# Oxidized phosphatidylethanolamine species detected in unirradiated mouse ileum

Ileum was taken from unirradiated mice that served as genetic controls in a study of radiation-induced intestinal injury. The animals were perfused with saline before the tissue was frozen, and lipids were extracted by the Folch method. Oxygenated phosphatidylethanolamines (PE) carrying arachidonoyl or adrenoyl chains are products of 15-lipoxygenase, an enzyme directed by its partner protein PEBP1, and they act as signals that execute ferroptosis, a form of regulated cell death driven by lipid peroxidation.

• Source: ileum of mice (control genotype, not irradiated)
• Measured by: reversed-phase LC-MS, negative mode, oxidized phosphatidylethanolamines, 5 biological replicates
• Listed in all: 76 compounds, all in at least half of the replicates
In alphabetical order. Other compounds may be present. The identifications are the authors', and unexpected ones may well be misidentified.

• PE 34:3;O2
• PE 36:2;O
• PE 36:3;O
• PE 36:3;O2
• PE 36:4;O2
• PE 38:3;O
• PE 38:3;O2
• PE 38:4;O
• PE 38:4;O2
• PE 38:5;O
• PE 38:5;O2
• PE 38:5;O3
• PE 40:2;O
• PE 40:4;O
• PE 40:4;O2
• PE 40:4;O3
• PE 40:5;O
• PE 40:5;O2
• PE 40:5;O3
• PE 40:6;O
• PE 40:6;O2
• PE 40:6;O3
• PE 40:6;O4
• PE 40:7;O
• PE 40:7;O2
• PE 40:7;O3
• PE 42:10;O2
• PE 42:10;O3
• PE 42:2;O
• PE 42:3;O
• PE 42:3;O4
• PE 42:4;O
• PE 42:4;O2
• PE 42:4;O4
• PE 42:5;O
• PE 42:5;O2
• PE 42:5;O3
• PE 42:6;O
• PE 42:6;O2
• PE 42:6;O3
• PE 42:6;O4
• PE 42:7;O
• PE 42:7;O2
• PE 42:7;O3
• PE 42:7;O4
• PE 42:8;O
• PE 42:8;O2
• PE 42:8;O3
• PE 42:8;O4
• PE 42:9;O
• PE 42:9;O2
• PE 42:9;O3
• PE 42:9;O4
• PE 44:10;O
• PE 44:10;O2
• PE 44:10;O3
• PE 44:12;O3
• PE 44:4;O
• PE 44:4;O2
• PE 44:5;O
• PE 44:5;O2
• PE 44:5;O3
• PE 44:6;O
• PE 44:6;O2
• PE 44:6;O3
• PE 44:6;O4
• PE 44:7;O
• PE 44:7;O2
• PE 44:7;O3
• PE 44:7;O4
• PE 46:10;O
• PE 46:10;O2
• PE 46:6;O
• PE 46:6;O3
• PE 46:7;O2
• PE 46:7;O3

The detected species are mostly PE with long polyunsaturated chains (38:4, 40:6, 42:x and 44:x), bearing one to four added oxygens. These compositions fit oxidation of arachidonic, adrenic and docosahexaenoic acid chains. Names give total carbons and double bonds only, so the exact chain pairing and oxygen positions are tentative.